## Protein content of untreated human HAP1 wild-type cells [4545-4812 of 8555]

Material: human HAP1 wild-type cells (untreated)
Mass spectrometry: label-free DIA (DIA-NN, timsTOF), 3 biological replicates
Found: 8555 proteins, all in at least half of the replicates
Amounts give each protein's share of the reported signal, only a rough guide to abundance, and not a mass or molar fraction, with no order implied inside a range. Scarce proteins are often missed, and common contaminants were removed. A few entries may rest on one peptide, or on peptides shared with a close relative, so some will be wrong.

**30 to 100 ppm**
gene	protein
ABR	Active breakpoint cluster region-related protein
ACADS	Short-chain specific acyl-CoA dehydrogenase, mitochondrial
ACBD6	Acyl-CoA-binding domain-containing protein 6
ADA	Adenosine deaminase
ADAM17	Disintegrin and metalloproteinase domain-containing protein 17
AGPAT5	1-acyl-sn-glycerol-3-phosphate acyltransferase epsilon
AKAP9	A-kinase anchor protein 9
AKT2	RAC-beta serine/threonine-protein kinase
AKT3	RAC-gamma serine/threonine-protein kinase
ALG10/ALG10B	Dol-P-Glc:Glc(2)Man(9)GlcNAc(2)-PP-Dol alpha-1,2-glucosyltransferase
ALG2	Alpha-1,3/1,6-mannosyltransferase ALG2
ALG9	Alpha-1,2-mannosyltransferase ALG9
ANAPC2	Anaphase-promoting complex subunit 2
ANAPC5	Anaphase-promoting complex subunit 5
ANKRD46	Ankyrin repeat domain-containing protein 46
ANKS1A	Ankyrin repeat and SAM domain-containing protein 1A
AP4M1	AP-4 complex subunit mu-1
APH1A	Gamma-secretase subunit APH-1A
ARFGAP3	ADP-ribosylation factor GTPase-activating protein 3
ARHGEF12	Rho guanine nucleotide exchange factor 12
ARHGEF18	Rho guanine nucleotide exchange factor 18
ARL6IP6	ADP-ribosylation factor-like protein 6-interacting protein 6
ASB6	Ankyrin repeat and SOCS box protein 6
ASDURF	ASNSD1 upstream open reading frame protein
ATG5	Autophagy protein 5
ATG9A	Autophagy-related protein 9A
ATL1	Atlastin-1
ATP10D	Phospholipid-transporting ATPase VD
ATP6V1F	V-type proton ATPase subunit F
BAIAP2L1	BAR/IMD domain-containing adapter protein 2-like 1
BEND3	BEN domain-containing protein 3
BLTP3A	Bridge-like lipid transfer protein family member 3A
BORCS5	BLOC-1-related complex subunit 5
C2CD5	C2 domain-containing protein 5
CABIN1	Calcineurin-binding protein cabin-1
CADM1	Cell adhesion molecule 1
CAMK1D	Calcium/calmodulin-dependent protein kinase type 1D
CBARP	Voltage-dependent calcium channel beta subunit-associated regulatory protein
CBL	E3 ubiquitin-protein ligase CBL
CBX2	Chromobox protein homolog 2
CCDC88A	Girdin
CDK5RAP2	CDK5 regulatory subunit-associated protein 2
CDKN2A	Tumor suppressor ARF
CENPB	Major centromere autoantigen B
CEP41	Centrosomal protein of 41 kDa
CERS1	Ceramide synthase 1
CERT1	Ceramide transfer protein
CIAO3	Cytosolic iron-sulfur assembly component 3
CLCN5	H(+)/Cl(-) exchange transporter 5
CNNM3	Metal transporter CNNM3
COX19	Cytochrome c oxidase assembly protein COX19
CRAT	Carnitine O-acetyltransferase
CTNNAL1	Alpha-catulin
CTU1	Cytoplasmic tRNA 2-thiolation protein 1
CYB5R1	NADH-cytochrome b5 reductase 1
CYTH3	Cytohesin-3
DAG1	Dystroglycan 1
DCAF8	DDB1- and CUL4-associated factor 8
DDX11	ATP-dependent DNA helicase DDX11
DECR2	Peroxisomal 2,4-dienoyl-CoA reductase [(3E)-enoyl-CoA-producing]
DGCR8	Microprocessor complex subunit DGCR8
DLGAP4	Disks large-associated protein 4
DNAJC21	DnaJ homolog subfamily C member 21
DNTTIP1	Deoxynucleotidyltransferase terminal-interacting protein 1
DPP8	Dipeptidyl peptidase 8
DYNC2H1	Cytoplasmic dynein 2 heavy chain 1
EMILIN3	EMILIN-3
ERCC2	General transcription and DNA repair factor IIH helicase subunit XPD
ERLEC1	Endoplasmic reticulum lectin 1
FAM120B	Constitutive coactivator of peroxisome proliferator-activated receptor gamma
FAM83D	Protein FAM83D
FANCL	E3 ubiquitin-protein ligase FANCL
FAT1	Protocadherin Fat 1
FEM1B	Protein fem-1 homolog B
FIGNL1	Fidgetin-like protein 1
FLVCR1	Choline/ethanolamine transporter FLVCR1
FOXP1	Forkhead box protein P1
FUCA2	Plasma alpha-L-fucosidase
FXN	Frataxin, mitochondrial
GCC1	GRIP and coiled-coil domain-containing protein 1
GMEB2	Glucocorticoid modulatory element-binding protein 2
GOLGA5	Golgin subfamily A member 5
GRPEL2	GrpE protein homolog 2, mitochondrial
GSTCD	Glutathione S-transferase C-terminal domain-containing protein
GTF2H4	General transcription factor IIH subunit 4
GTPBP10	GTP-binding protein 10
GUK1	Guanylate kinase
HAPLN3	Hyaluronan and proteoglycan link protein 3
HARS2	Histidine--tRNA ligase, mitochondrial
HAUS8	HAUS augmin-like complex subunit 8
HDHD2	Haloacid dehalogenase-like hydrolase domain-containing protein 2
HERC1	Probable E3 ubiquitin-protein ligase HERC1
HMBOX1	Homeobox-containing protein 1
HOXA10	Homeobox protein Hox-A10
HOXC8	Homeobox protein Hox-C8
IFI30	Gamma-interferon-inducible lysosomal thiol reductase
IFIT3	Interferon-induced protein with tetratricopeptide repeats 3
IFT74	Intraflagellar transport protein 74 homolog
ING5	Inhibitor of growth protein 5
INPP4A	Inositol polyphosphate-4-phosphatase type I A
INPP5B	Type II inositol 1,4,5-trisphosphate 5-phosphatase
IREB2	Iron-responsive element-binding protein 2
ISG20L2	Interferon-stimulated 20 kDa exonuclease-like 2
ITM2C	Integral membrane protein 2C
ITPR3	Inositol 1,4,5-trisphosphate-gated calcium channel ITPR3
KBTBD6	Kelch repeat and BTB domain-containing protein 6
KDSR	3-ketodihydrosphingosine reductase
KIDINS220	Kinase D-interacting substrate of 220 kDa
KLHL22	Kelch-like protein 22
KNL1	Outer kinetochore KNL1 complex subunit KNL1
L3MBTL3	Lethal(3)malignant brain tumor-like protein 3
LIAS	Lipoyl synthase, mitochondrial
LIMS1	LIM and senescent cell antigen-like-containing domain protein 1
LRRC20	Leucine-rich repeat-containing protein 20
LYRM2	LYR motif-containing protein 2
MACF1	Microtubule-actin cross-linking factor 1, isoforms 1/2/3/4/5
MAEA	E3 ubiquitin-protein transferase MAEA
MANBA	Beta-mannosidase
MANEA	Glycoprotein endo-alpha-1,2-mannosidase
MAP2K3	Dual specificity mitogen-activated protein kinase kinase 3
MAP4K5	Mitogen-activated protein kinase kinase kinase kinase 5
MAPK12	Mitogen-activated protein kinase 12
MAPKAPK3	MAP kinase-activated protein kinase 3
MAPT	Microtubule-associated protein tau
MARK1	Serine/threonine-protein kinase MARK1
MBIP	MAP3K12-binding inhibitory protein 1
MCM3AP	Germinal-center associated nuclear protein
MED15	Mediator of RNA polymerase II transcription subunit 15
MED18	Mediator of RNA polymerase II transcription subunit 18
MGA	MAX gene-associated protein
MIDEAS	Mitotic deacetylase-associated SANT domain protein
MIS12	Protein MIS12 homolog
MIS18BP1	Mis18-binding protein 1
MPHOSPH6	M-phase phosphoprotein 6
MPP2	MAGUK p55 subfamily member 2
MRGBP	MRG/MORF4L-binding protein
MRPL28	Large ribosomal subunit protein bL28m
MRPL35	Large ribosomal subunit protein bL35m
MRPS35	Small ribosomal subunit protein mS35
MTF2	Metal-response element-binding transcription factor 2
MTMR9	Myotubularin-related protein 9
MVB12A	Multivesicular body subunit 12A
NAGLU	Alpha-N-acetylglucosaminidase
NDUFA11	NADH dehydrogenase [ubiquinone] 1 alpha subcomplex subunit 11
NEU1	Sialidase-1
NF2	Merlin
NHERF2	Na(+)/H(+) exchange regulatory cofactor NHE-RF2
NHSL1	NHS-like protein 1
NIPSNAP3A	Protein NipSnap homolog 3A
NIT1	Deaminated glutathione amidase
NRBP1	Nuclear receptor-binding protein
NSMCE2	E3 SUMO-protein ligase NSE2
NUP42	Nucleoporin NUP42
OC90	Otoconin-90
OSBPL11	Oxysterol-binding protein-related protein 11
OSBPL6	Oxysterol-binding protein-related protein 6
OSTF1	Osteoclast-stimulating factor 1
OTULIN	Ubiquitin thioesterase otulin
PALM	Paralemmin-1
PANK3	Pantothenate kinase 3
PBX1	Pre-B-cell leukemia transcription factor 1
PDIA5	Protein disulfide-isomerase A5
PDPK1	3-phosphoinositide-dependent protein kinase 1
PER3	Period circadian protein homolog 3
PEX1	Peroxisomal ATPase PEX1
PEX6	Peroxisomal ATPase PEX6
PGM2L1	Glucose 1,6-bisphosphate synthase
PHC3	Polyhomeotic-like protein 3
PHF23	PHD finger protein 23
PHPT1	14 kDa phosphohistidine phosphatase
PI4KB	Phosphatidylinositol 4-kinase beta
PIAS2	E3 SUMO-protein ligase PIAS2
PIMREG	Protein PIMREG
PIP4K2B	Phosphatidylinositol 5-phosphate 4-kinase type-2 beta
PJA2	E3 ubiquitin-protein ligase Praja-2
PLCH1	1-phosphatidylinositol 4,5-bisphosphate phosphodiesterase eta-1
PLPP6	Polyisoprenoid diphosphate/phosphate phosphohydrolase PLPP6
PLSCR1	Phospholipid scramblase 1
PNPLA6	Patatin-like phospholipase domain-containing protein 6
POLE2	DNA polymerase epsilon subunit 2
POU3F4	POU domain, class 3, transcription factor 4
PPM1F	Protein phosphatase 1F
PPP2R2D	Serine/threonine-protein phosphatase 2A 55 kDa regulatory subunit B delta isoform
PPP3CB	Serine/threonine-protein phosphatase 2B catalytic subunit beta isoform
PRR11	Proline-rich protein 11
PTAR1	Protein prenyltransferase alpha subunit repeat-containing protein 1
PTEN	Phosphatidylinositol 3,4,5-trisphosphate 3-phosphatase and dual-specificity protein phosphatase PTEN
RABEP2	Rab GTPase-binding effector protein 2
RABEPK	Rab9 effector protein with kelch motifs
RANBP10	Ran-binding protein 10
RAPGEF6	Rap guanine nucleotide exchange factor 6
RB1CC1	RB1-inducible coiled-coil protein 1
REEP6	Receptor expression-enhancing protein 6
RELCH	RAB11-binding protein RELCH
RFX1	MHC class II regulatory factor RFX1
RIOK3	Serine/threonine-protein kinase RIO3
RNF169	E3 ubiquitin-protein ligase RNF169
RNF25	E3 ubiquitin-protein ligase RNF25
RPAIN	RPA-interacting protein
RPAP2	Putative RNA polymerase II subunit B1 CTD phosphatase RPAP2
RRN3	RNA polymerase I-specific transcription initiation factor RRN3
SDR39U1	Epimerase family protein SDR39U1
SEL1L	Protein sel-1 homolog 1
SELENOI	Ethanolaminephosphotransferase 1
SELENOT	Thioredoxin reductase-like selenoprotein T
SERINC1	Serine incorporator 1
SF3B4	Splicing factor 3B subunit 4
SGCE	Epsilon-sarcoglycan
SH3BP1	SH3 domain-binding protein 1
SH3KBP1	SH3 domain-containing kinase-binding protein 1
SIRT6	NAD-dependent protein deacylase sirtuin-6
SLC1A4	Neutral amino acid transporter A
SLC25A17	Peroxisomal membrane protein PMP34
SLC25A28	Mitoferrin-2
SLC30A7	Zinc transporter 7
SLC35A2	UDP-galactose translocator
SMAD3	Mothers against decapentaplegic homolog 3
SMAGP	Small cell adhesion glycoprotein
SP3	Transcription factor Sp3
SQLE	Squalene monooxygenase
SSBP3	Single-stranded DNA-binding protein 3
STARD10	START domain-containing protein 10
STARD3NL	STARD3 N-terminal-like protein
STK11IP	Serine/threonine-protein kinase 11-interacting protein
SUV39H2	Histone-lysine N-methyltransferase SUV39H2
TAOK1	Serine/threonine-protein kinase TAO1
TAOK2	Serine/threonine-protein kinase TAO2
TAP2	Antigen peptide transporter 2
TBK1	Serine/threonine-protein kinase TBK1
TEAD1	Transcriptional enhancer factor TEF-1
TEFM	Transcription elongation factor, mitochondrial
THAP4	Peroxynitrite isomerase THAP4
THNSL1	Threonine synthase-like 1
TIMMDC1	Complex I assembly factor TIMMDC1, mitochondrial
TMEM160	Transmembrane protein 160
TMEM41B	Transmembrane protein 41B
TPBG	Trophoblast glycoprotein
TRAPPC11	Trafficking protein particle complex subunit 11
TRAPPC9	Trafficking protein particle complex subunit 9
TRIAP1	TP53-regulated inhibitor of apoptosis 1
TRIM21	E3 ubiquitin-protein ligase TRIM21
TRPS1	Zinc finger transcription factor Trps1
TTF1	Transcription termination factor 1
TUBGCP5	Gamma-tubulin complex component 5
TXNRD2	Thioredoxin reductase 2, mitochondrial
TYW1	S-adenosyl-L-methionine-dependent tRNA 4-demethylwyosine synthase TYW1
UNG	Uracil-DNA glycosylase
URI1	Unconventional prefoldin RPB5 interactor 1
UTP11	Probable U3 small nucleolar RNA-associated protein 11
UVRAG	UV radiation resistance-associated gene protein
VEZT	Vezatin
VIRMA	Protein virilizer homolog
VPS18	Vacuolar protein sorting-associated protein 18 homolog
VTI1B	Vesicle transport through interaction with t-SNAREs homolog 1B
VWA8	von Willebrand factor A domain-containing protein 8
WASHC2A	WASH complex subunit 2A
WDR13	WD repeat-containing protein 13
WDR55	WD repeat-containing protein 55
WDR91	WD repeat-containing protein 91
WRAP73	WD repeat-containing protein WRAP73
WWP2	NEDD4-like E3 ubiquitin-protein ligase WWP2
XYLB	Xylulose kinase
YAP1	Transcriptional coactivator YAP1
ZBTB10	Zinc finger and BTB domain-containing protein 10
ZFYVE16	Zinc finger FYVE domain-containing protein 16
ZMYM4	Zinc finger MYM-type protein 4
ZNF462	Zinc finger protein 462
ZNF609	Zinc finger protein 609